Title: Mytilus galloprovincialis Pyruvate carboxylase (MGAL_10B012216)

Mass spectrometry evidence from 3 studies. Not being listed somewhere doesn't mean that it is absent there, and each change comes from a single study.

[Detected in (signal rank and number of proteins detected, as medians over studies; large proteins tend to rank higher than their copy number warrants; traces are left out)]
- oocytes; #620 of 2700 (1 study)
- hemocytes; #510 of 1100 (1 study)
- gill; #1200 of 3600 (1 study)